Long-chain-fatty-acid--CoA ligase ACSBG1 (ACSBG1) in Homo sapiens

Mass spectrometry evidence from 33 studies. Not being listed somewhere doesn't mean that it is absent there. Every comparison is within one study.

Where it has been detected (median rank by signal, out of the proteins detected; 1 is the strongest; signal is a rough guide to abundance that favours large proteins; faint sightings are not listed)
white matter; rank 1600 of 6900 (1 study)
differentiated neural progenitor cells; rank 1700 of 5900 (1 study)
prefrontal cortex; rank 2300 of 8500 (1 study)
brainstem; rank 1600 of 4000 (1 study)
middle temporal gyrus; rank 1600 of 3200 (1 study)
entorhinal cortex; rank 2000 of 4800 (1 study)
ovarian carcinoma; rank 1900 of 4400 (1 study)
temporal cortex; rank 2100 of 4800 (2 studies, 1700 to 2400)
sensorimotor cortex; rank 1700 of 3200 (1 study)
cerebellum; rank 1900 of 3800 (1 study)
CA1 region of hippocampus; rank 2300 of 5300 (1 study)
pheochromocytoma cells; rank 2000 of 3600 (1 study)
brain; rank 2300 of 4900 (4 studies, 1100 to 2700)
cerebral cortex; rank 2400 of 5500 (4 studies, 2000 to 2600)
substantia nigra; rank 2400 of 5000 (2 studies, 1800 to 3100)
olfactory bulb; rank 1900 of 3000 (2 studies, 1800 to 2000)
parietal cortex; rank 2100 of 3700 (1 study)
dentate gyrus; rank 2500 of 4900 (1 study)
LGG275 astrocytoma cells; rank 2700 of 5300 (1 study)
perirhinal cortex; rank 2800 of 4900 (1 study)
hippocampus; rank 2700 of 4200 (3 studies, 2300 to 2700)
occipital cortex; rank 2500 of 3800 (1 study)
cortical organoids; rank 3000 of 4900 (1 study)

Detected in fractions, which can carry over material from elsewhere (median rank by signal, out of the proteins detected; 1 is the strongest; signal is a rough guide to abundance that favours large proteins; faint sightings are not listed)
angular gyrus, sarkosyl-insoluble fraction; rank 720 of 7500 (1 study)
spinal cord, synaptoneurosomes; rank 860 of 5500 (1 study)
cerebral cortex, synaptoneurosomes; rank 1400 of 5400 (1 study)

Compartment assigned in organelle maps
nucleus (UniProt gives cytoplasm and cytoplasmic vesicle); NCI-H2009 cells

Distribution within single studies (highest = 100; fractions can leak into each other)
G-361 cells 100, A375 cells 89, SK-MEL-3 cells 62, SK-MEL-1 cells 59, down to RPMI-7951 cells 46

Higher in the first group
Ngn2-induced neurons (18 days) vs hiPSCs — human hiPSC-derived Ngn2-induced neurons vs human hiPSCs — quantified only in iN neurons (n=2)
day 3 vs day 0 of neuronal induction, 2D culture — human ReNcell neural stem cells differentiated into neurons — 3.1x (n=2)
day 8 vs day 0 of neuronal induction, 2D culture — human ReNcell neural stem cells differentiated into neurons — 4x (n=2)
day 18 vs day 0 of neuronal induction, 2D culture — human ReNcell neural stem cells differentiated into neurons — 6x (n=2)
day 3 vs day 0 of neuronal induction, 3D culture — human ReNcell neural stem cells differentiated into neurons — 1.4x (n=2)
day 8 vs day 0 of neuronal induction, 3D culture — human ReNcell neural stem cells differentiated into neurons — 1.4x (n=2)

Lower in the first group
c9+FTLD-TDP vs healthy control — brain tissue from human donors — 3.3x (n=10)

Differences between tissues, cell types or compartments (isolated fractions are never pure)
density fraction 4 (endo-lysosomal-enriched EVs) vs fraction 1 (plasma membrane-enriched EVs) — extracellular vesicles isolated by density gradient from postmortem brain tissue of individuals with Alzheimer's disease — 3.1x higher (n=8)
CD44-negative GLAST-negative oligodendrocyte-like cells vs CD44-positive GLAST-positive astrocyte-like cells — sorted cells of the IDH1-mutant astrocytoma-derived line LGG275 after growth factor withdrawal — quantified only in astrocyte-like (n=3)